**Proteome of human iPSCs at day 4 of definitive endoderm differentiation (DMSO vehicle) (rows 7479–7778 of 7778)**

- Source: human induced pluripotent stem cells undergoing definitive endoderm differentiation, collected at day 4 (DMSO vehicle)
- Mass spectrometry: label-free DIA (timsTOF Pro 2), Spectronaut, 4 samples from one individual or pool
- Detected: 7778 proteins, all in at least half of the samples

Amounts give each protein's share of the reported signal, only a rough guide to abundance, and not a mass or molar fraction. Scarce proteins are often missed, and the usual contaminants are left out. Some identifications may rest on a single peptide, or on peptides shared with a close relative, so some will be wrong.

Gene name	Protein	Share (ppm)	Found in
FHIP1A	FHF complex subunit HOOK-interacting protein 1A	6.4	3/4
ZNF791	Zinc finger protein 791	6.3	4/4
TANC1	Protein TANC1	6.3	4/4
LOXL2	Lysyl oxidase homolog 2	6.3	4/4
FAM171A1	Protein FAM171A1	6.3	4/4
ERCC5	DNA excision repair protein ERCC-5	6.3	4/4
SIPA1	Signal-induced proliferation-associated protein 1	6.3	4/4
FGF12	Fibroblast growth factor 12	6.3	4/4
KCMF1	E3 ubiquitin-protein ligase KCMF1	6.3	4/4
EFR3B	Protein EFR3 homolog B	6.3	3/4
NHLRC3	NHL repeat-containing protein 3	6.2	4/4
HECA	Headcase protein homolog	6.2	3/4
FAM210B	Protein FAM210B, mitochondrial	6.2	4/4
TYSND1	Peroxisomal leader peptide-processing protease	6.2	4/4
PAQR4	Progestin and adipoQ receptor family member 4	6.2	2/4
C5orf24	UPF0461 protein C5orf24	6.2	3/4
IFT81	Intraflagellar transport protein 81 homolog	6.2	4/4
SNRNP48	U11/U12 small nuclear ribonucleoprotein 48 kDa protein	6.2	4/4
MIS12	Protein MIS12 homolog	6.1	4/4
NLK	Serine/threonine-protein kinase NLK	6.1	4/4
SPAG1	Sperm-associated antigen 1	6.1	4/4
ATP7B	Copper-transporting ATPase 2	6.1	4/4
SCRN3	Secernin-3	6.1	4/4
TBC1D14	TBC1 domain family member 14	6.1	3/4
GSDME	Gasdermin-E	6.1	4/4
RFX5	DNA-binding protein RFX5	6.1	4/4
MAF1	Repressor of RNA polymerase III transcription MAF1 homolog	6.1	4/4
ZNF589	Zinc finger protein 589	6.1	4/4
TRIM56	E3 ubiquitin-protein ligase TRIM56	6.1	4/4
C3P1	Putative protein C3P1	6	2/4
ZZZ3	ZZ-type zinc finger-containing protein 3	6	4/4
CLGN	Calmegin	6	4/4
MRTFB	Myocardin-related transcription factor B	6	4/4
SFT2D2	Vesicle transport protein SFT2B	6	4/4
ANKRD54	Ankyrin repeat domain-containing protein 54	6	4/4
MYRF	Myelin regulatory factor	5.9	4/4
TRMT44	Probable tRNA (uracil-O(2)-)-methyltransferase	5.9	4/4
IFT70A/IFT70B	Intraflagellar transport protein 70A	5.9	4/4
ASH1L	Histone-lysine N-methyltransferase ASH1L	5.9	2/4
ZNF423	Zinc finger protein 423	5.9	4/4
MED12L	Mediator of RNA polymerase II transcription subunit 12-like protein	5.9	3/4
ZNF358	Zinc finger protein 358	5.9	4/4
THEMIS2	Protein THEMIS2	5.9	4/4
CENPL	Centromere protein L	5.8	4/4
RNF31	E3 ubiquitin-protein ligase RNF31	5.8	4/4
NTS	Neurotensin/neuromedin N	5.8	4/4
SSX2IP	Afadin- and alpha-actinin-binding protein	5.8	2/4
MICB	MHC class I polypeptide-related sequence B	5.8	2/4
TROAP	Tastin	5.8	4/4
AASDH	Beta-alanine-activating enzyme	5.7	2/4
C6orf89	Bombesin receptor-activated protein C6orf89	5.7	4/4
ALPK3	Alpha-protein kinase 3	5.7	4/4
RFXAP	Regulatory factor X-associated protein	5.7	4/4
CAMK1D	Calcium/calmodulin-dependent protein kinase type 1D	5.7	3/4
MOAP1	Modulator of apoptosis 1	5.7	4/4
LEPROTL1	Leptin receptor overlapping transcript-like 1	5.7	4/4
SLC36A4	Neutral amino acid uniporter 4	5.7	4/4
CCDC178	Coiled-coil domain-containing protein 178	5.7	3/4
ITPR1	Inositol 1,4,5-trisphosphate-gated calcium channel ITPR1	5.6	2/4
CTDSPL	CTD small phosphatase-like protein	5.6	3/4
CTNNAL1	Alpha-catulin	5.5	4/4
MAN1A1	Mannosyl-oligosaccharide 1,2-alpha-mannosidase IA	5.5	4/4
PNMA8B	Paraneoplastic antigen-like protein 8B	5.5	3/4
ELOF1	Transcription elongation factor 1 homolog	5.5	4/4
ZNF384	Zinc finger protein 384	5.5	4/4
TTC14	Tetratricopeptide repeat protein 14	5.5	4/4
TMEM120B	Transmembrane protein 120B	5.5	4/4
PGK2	Phosphoglycerate kinase 2	5.5	2/4
SDHAF3	Succinate dehydrogenase assembly factor 3, mitochondrial	5.5	4/4
TRAF7	E3 ubiquitin-protein ligase TRAF7	5.5	4/4
FAM53C	Protein FAM53C	5.4	4/4
ODAD2	Outer dynein arm-docking complex subunit 2	5.4	3/4
STBD1	Starch-binding domain-containing protein 1	5.4	2/4
DSEL	Dermatan-sulfate epimerase-like protein	5.4	4/4
TNFAIP2	Tumor necrosis factor alpha-induced protein 2	5.4	3/4
ESCO1	N-acetyltransferase ESCO1	5.4	4/4
AEN	Apoptosis-enhancing nuclease	5.3	3/4
HSD11B2	11-beta-hydroxysteroid dehydrogenase type 2	5.3	4/4
RGPD5	RANBP2-like and GRIP domain-containing protein 5/6	5.3	4/4
TENM4	Teneurin-4	5.3	3/4
LIG4	DNA ligase 4	5.3	2/4
NBR1	Next to BRCA1 gene 1 protein	5.3	4/4
RIT1	GTP-binding protein Rit1	5.3	3/4
DGKQ	Diacylglycerol kinase theta	5.3	4/4
CRADD	Death domain-containing protein CRADD	5.3	4/4
THAP4	Peroxynitrite isomerase THAP4	5.3	4/4
SSH2	Protein phosphatase Slingshot homolog 2	5.3	4/4
SOX9	Transcription factor SOX-9	5.3	4/4
ZMAT5	Zinc finger matrin-type protein 5	5.3	3/4
MON1A	Vacuolar fusion protein MON1 homolog A	5.3	2/4
DMTF1	Cyclin-D-binding Myb-like transcription factor 1	5.2	4/4
PLA2G4A	Cytosolic phospholipase A2	5.2	3/4
TUBE1	Tubulin epsilon chain	5.2	4/4
HAUS7	HAUS augmin-like complex subunit 7	5.2	4/4
DYSF	Dysferlin	5.2	2/4
GPR180	Integral membrane protein GPR180	5.2	4/4
KPNA5	Importin subunit alpha-6	5.2	4/4
DCUN1D4	DCN1-like protein 4	5.2	3/4
ZNF277	Zinc finger protein 277	5.1	4/4
TAX1BP1	Tax1-binding protein 1	5.1	4/4
INPP1	Inositol polyphosphate 1-phosphatase	5.1	4/4
ZNF320	Zinc finger protein 320	5.1	4/4
NAV3	Neuron navigator 3	5.1	2/4
FRAT2/FRAT1	GSK-3-binding protein FRAT2	5.1	4/4
ING1	Inhibitor of growth protein 1	5	4/4
PRR12	Proline-rich protein 12	5	4/4
IFIT5	Interferon-induced protein with tetratricopeptide repeats 5	5	4/4
ANAPC11	Anaphase-promoting complex subunit 11	5	4/4
FAAH	Fatty-acid amide hydrolase 1	5	4/4
CADPS	Calcium-dependent secretion activator 1	5	3/4
NOVA1	RNA-binding protein Nova-1	5	4/4
GAL3ST1	Galactosylceramide sulfotransferase	5	4/4
E2F6	Transcription factor E2F6	4.9	3/4
RLF	Zinc finger protein Rlf	4.9	4/4
ZNF91	Zinc finger protein 91	4.9	3/4
RIMBP3	RIMS-binding protein 3A	4.9	2/4
KATNBL1	KATNB1-like protein 1	4.9	4/4
EFEMP1	EGF-containing fibulin-like extracellular matrix protein 1	4.9	4/4
PLA2G6	85/88 kDa calcium-independent phospholipase A2	4.8	4/4
CHST10	Carbohydrate sulfotransferase 10	4.8	2/4
UBASH3B	Ubiquitin-associated and SH3 domain-containing protein B	4.8	4/4
ZNF674/KRBOX4	Zinc finger protein 674	4.8	4/4
DENND5A	DENN domain-containing protein 5A	4.8	4/4
AMOTL2	Angiomotin-like protein 2	4.8	4/4
SYN3	Synapsin-3	4.8	4/4
SLC17A5	Sialin	4.8	4/4
ZNF460	Zinc finger protein 460	4.8	4/4
ZNF708	Zinc finger protein 708	4.8	4/4
MGAM2	Probable maltase-glucoamylase 2	4.8	2/4
SARM1	NAD(+) hydrolase SARM1	4.8	4/4
CLCN4	H(+)/Cl(-) exchange transporter 4	4.8	4/4
TFDP2	Transcription factor Dp-2	4.8	4/4
NFKB1	Nuclear factor NF-kappa-B p105 subunit	4.7	4/4
SPIN4	Spindlin-4	4.7	3/4
TNFRSF10B	Tumor necrosis factor receptor superfamily member 10B	4.7	4/4
ZNF100	Zinc finger protein 100	4.7	4/4
HASPIN	Serine/threonine-protein kinase haspin	4.7	4/4
TMEM138	Transmembrane protein 138	4.6	3/4
NAA80	N-alpha-acetyltransferase 80	4.6	3/4
HLA-B	HLA class I histocompatibility antigen, B alpha chain	4.6	4/4
TTLL13	Tubulin polyglutamylase TTLL13	4.6	3/4
COX10	Protoheme IX farnesyltransferase, mitochondrial	4.5	3/4
SLC2A13	Proton myo-inositol cotransporter	4.5	2/4
MOXD1	DBH-like monooxygenase protein 1	4.5	3/4
MAN1C1	Mannosyl-oligosaccharide 1,2-alpha-mannosidase IC	4.4	3/4
B3GALT1	Beta-1,3-galactosyltransferase 1	4.4	3/4
ERBB3	Receptor tyrosine-protein kinase erbB-3	4.4	2/4
PLXNB1	Plexin-B1	4.4	4/4
B2M	Beta-2-microglobulin	4.3	4/4
ZNF518B	Zinc finger protein 518B	4.3	4/4
CNST	Consortin	4.3	3/4
TMEM39B	Transmembrane protein 39B	4.3	3/4
ATG4D	Cysteine protease ATG4D	4.3	3/4
BMP3	Bone morphogenetic protein 3	4.2	2/4
SNRNP35	U11/U12 small nuclear ribonucleoprotein 35 kDa protein	4.2	4/4
CHCHD4	Mitochondrial intermembrane space import and assembly protein 40	4.2	4/4
ANKRD27	Ankyrin repeat domain-containing protein 27	4.2	4/4
TBC1D2	TBC1 domain family member 2A	4.1	3/4
TPGS1	Tubulin polyglutamylase complex subunit 1	4.1	3/4
SMPD2	Sphingomyelin phosphodiesterase 2	4.1	4/4
SYN2	Synapsin-2	4.1	4/4
SLC7A6	Y+L amino acid transporter 2	4.1	4/4
SNAPC3	snRNA-activating protein complex subunit 3	4.1	2/4
LDLRAP1	Low density lipoprotein receptor adapter protein 1	4.1	4/4
CLN3	Battenin	4.1	4/4
FCER2	Low affinity immunoglobulin epsilon Fc receptor	4	4/4
GDPGP1	GDP-D-glucose phosphorylase 1	4	4/4
MAML1	Mastermind-like protein 1	3.9	4/4
EPHA7	Ephrin type-A receptor 7	3.9	2/4
CEP95	Centrosomal protein of 95 kDa	3.9	4/4
SMOX	Spermine oxidase	3.9	4/4
RUNX1T1	Protein CBFA2T1	3.9	4/4
KREMEN2	Kremen protein 2	3.8	4/4
FANCM	Fanconi anemia group M protein	3.8	4/4
TFPI2	Tissue factor pathway inhibitor 2	3.7	3/4
SPATA31E1	Spermatogenesis-associated protein 31E1	3.7	3/4
TIAM2	Rho guanine nucleotide exchange factor TIAM2	3.7	4/4
SRPX	Sushi repeat-containing protein SRPX	3.7	3/4
TFDP1	Transcription factor Dp-1	3.7	4/4
ZNF765	Zinc finger protein 765	3.7	4/4
MSL3	MSL complex subunit 3	3.6	4/4
EMILIN2	EMILIN-2	3.6	4/4
SMUG1	Single-strand selective monofunctional uracil DNA glycosylase	3.6	4/4
CARD11	Caspase recruitment domain-containing protein 11	3.6	3/4
STARD5	StAR-related lipid transfer protein 5	3.6	4/4
EPHX3	Epoxide hydrolase 3	3.6	2/4
ARID4B	AT-rich interactive domain-containing protein 4B	3.5	2/4
SLC30A6	Zinc transporter 6	3.5	3/4
HMGN3	High mobility group nucleosome-binding domain-containing protein 3	3.5	4/4
CRHR2	Corticotropin-releasing factor receptor 2	3.5	2/4
ADCY2	Adenylate cyclase type 2	3.5	3/4
SLC36A1	Proton-coupled amino acid transporter 1	3.5	4/4
IRF6	Interferon regulatory factor 6	3.5	4/4
RTL8A	Retrotransposon Gag-like protein 8A	3.4	3/4
TTC33	Tetratricopeptide repeat protein 33	3.4	4/4
ADCK1	AarF domain-containing protein kinase 1	3.4	3/4
PPM1J	Protein phosphatase 1J	3.4	2/4
ZNF417	Zinc finger protein 417	3.3	4/4
YAE1	Protein YAE1 homolog	3.3	4/4
DNAH6	Dynein axonemal heavy chain 6	3.3	2/4
DUSP11	RNA/RNP complex-1-interacting phosphatase	3.3	4/4
VWDE	von Willebrand factor D and EGF domain-containing protein	3.3	4/4
POLM	DNA-directed DNA/RNA polymerase mu	3.3	2/4
LIAS	Lipoyl synthase, mitochondrial	3.3	4/4
WASF3	Actin-binding protein WASF3	3.2	3/4
RNF149	E3 ubiquitin-protein ligase RNF149	3.2	2/4
GTDC1	tRNA-queuosine alpha-mannosyltransferase	3.2	3/4
FARP2	FERM, ARHGEF and pleckstrin domain-containing protein 2	3.2	2/4
LPIN3	Phosphatidate phosphatase LPIN3	3.2	4/4
ADAM15	Disintegrin and metalloproteinase domain-containing protein 15	3.1	4/4
KANSL1L	KAT8 regulatory NSL complex subunit 1-like protein	3.1	2/4
ZNF721	Zinc finger protein 721	3	4/4
H1-6	Histone H1t	3	2/4
SATB1	DNA-binding protein SATB1	3	4/4
ZKSCAN8	Zinc finger protein with KRAB and SCAN domains 8	3	3/4
MMP2	72 kDa type IV collagenase	3	2/4
DGKE	Diacylglycerol kinase epsilon	3	4/4
ADAMTS12	A disintegrin and metalloproteinase with thrombospondin motifs 12	2.9	3/4
ZNF582	Zinc finger protein 582	2.9	4/4
SNCG	Gamma-synuclein	2.9	2/4
CLTCL1	Clathrin heavy chain 2	2.9	3/4
EEF2KMT	Protein-lysine N-methyltransferase EEF2KMT	2.9	3/4
SLC1A3	Excitatory amino acid transporter 1	2.8	3/4
MAP3K13/MAP3K12	Mitogen-activated protein kinase kinase kinase 13	2.8	4/4
RAB40C	Ras-related protein Rab-40C	2.8	2/4
CLDN7	Claudin-7	2.8	2/4
CAPN6	Calpain-6	2.7	2/4
TMEM98	Transmembrane protein 98	2.6	3/4
FBXW8	F-box/WD repeat-containing protein 8	2.6	4/4
TP53	Cellular tumor antigen p53	2.6	4/4
C12orf60	Uncharacterized protein C12orf60	2.5	4/4
ZFP3	Zinc finger protein 3 homolog	2.5	2/4
BRMS1L	Breast cancer metastasis-suppressor 1-like protein	2.5	2/4
PDP2	[Pyruvate dehydrogenase [acetyl-transferring]]-phosphatase 2, mitochondrial	2.5	2/4
PPP1R9B	Neurabin-2	2.4	4/4
UBA52	Ubiquitin-ribosomal protein eL40 fusion protein	2.4	4/4
MAP3K11	Mitogen-activated protein kinase kinase kinase 11	2.4	3/4
EIF4EBP2	Eukaryotic translation initiation factor 4E-binding protein 2	2.3	2/4
HESX1	Homeobox expressed in ES cells 1	2.3	3/4
ZNF615	Zinc finger protein 615	2.3	3/4
TNFRSF10C	Tumor necrosis factor receptor superfamily member 10C	2.2	4/4
EIF4EBP1	Eukaryotic translation initiation factor 4E-binding protein 1	2.2	2/4
ZNF580	Zinc finger protein 580	2.2	2/4
TMEM30B	Cell cycle control protein 50B	2.2	2/4
MTFR2	Mitochondrial fission regulator 2	2.2	2/4
FOXA3	Hepatocyte nuclear factor 3-gamma	2.1	2/4
SREK1IP1	Protein SREK1IP1	2.1	3/4
OAS2	2'-5'-oligoadenylate synthase 2	2.1	2/4
TSPAN7	Tetraspanin-7	2.1	3/4
PALB2	Partner and localizer of BRCA2	2.1	2/4
SPRED1	Sprouty-related, EVH1 domain-containing protein 1	2	3/4
TGFB1I1	Transforming growth factor beta-1-induced transcript 1 protein	2	2/4
CYRIA	CYFIP-related Rac1 interactor A	2	2/4
GPR87	G-protein coupled receptor 87	1.9	3/4
PPM1E	Protein phosphatase 1E	1.9	2/4
UPP2	Uridine phosphorylase 2	1.9	3/4
EPM2A	Laforin	1.8	2/4
MTRES1	Mitochondrial transcription rescue factor 1	1.7	2/4
NHSL2	NHS-like protein 2	1.7	2/4
SLC35A2	UDP-galactose translocator	1.7	2/4
SPIRE1	Protein spire homolog 1	1.7	2/4
ITGB3BP	Centromere protein R	1.7	2/4
BBS7	BBSome complex member BBS7	1.7	3/4
PTN	Pleiotrophin	1.6	2/4
MBP	Myelin basic protein	1.6	3/4
GBP1	Guanylate-binding protein 1	1.6	2/4
PXMP4	Peroxisomal membrane protein 4	1.5	3/4
BRF2	Transcription factor IIIB 50 kDa subunit	1.5	3/4
ASTN1	Astrotactin-1	1.5	3/4
TAPT1	Transmembrane anterior posterior transformation protein 1 homolog	1.5	2/4
MAGI2	Membrane-associated guanylate kinase, WW and PDZ domain-containing protein 2	1.5	2/4
NRBP2	Nuclear receptor-binding protein 2	1.4	2/4
GNA12	Guanine nucleotide-binding protein subunit alpha-12	1.4	3/4
KCTD17	BTB/POZ domain-containing protein KCTD17	1.4	2/4
GAL3ST3	Galactose-3-O-sulfotransferase 3	1.4	2/4
ZFPM1	Zinc finger protein ZFPM1	1.4	2/4
NKX2-8/NKX2-2	Homeobox protein Nkx-2.8	1.4	3/4
GPR143	G-protein coupled receptor 143	1.3	4/4
VWA1	von Willebrand factor A domain-containing protein 1	1.3	2/4
NUDT7	Peroxisomal coenzyme A diphosphatase NUDT7	1.3	2/4
STK36	Serine/threonine-protein kinase 36	1.2	2/4
ATXN7L3	Ataxin-7-like protein 3	1.2	3/4
WFDC2	WAP four-disulfide core domain protein 2	1.1	2/4
DENND5B	DENN domain-containing protein 5B	1.1	2/4
SNX16	Sorting nexin-16	1.1	4/4
FRMD5	FERM domain-containing protein 5	1	2/4
ASPHD2	Aspartate beta-hydroxylase domain-containing protein 2	0.87	2/4
SHISA5	Protein shisa-5	0.86	2/4
CDC14A	Dual specificity protein phosphatase CDC14A	0.85	3/4
CCDC168	Leucine-rich repeat transmembrane protein CCDC168	0.82	2/4
MDM4	Protein Mdm4	0.75	3/4
ZNF429	Zinc finger protein 429	0.68	3/4
LAGE3	EKC/KEOPS complex subunit LAGE3	0.66	2/4
ADARB1	Double-stranded RNA-specific editase 1	0.58	2/4
MPLKIP	M-phase-specific PLK1-interacting protein	0.58	3/4
RNF17	RING finger protein 17	0.47	2/4
ZSCAN20/ZFP37	Zinc finger and SCAN domain-containing protein 20	0.4	2/4
CMC4	Cx9C motif-containing protein 4	0.26	2/4
PRADC1	Protease-associated domain-containing protein 1	0.25	2/4
JPH3	Junctophilin-3	0.12	2/4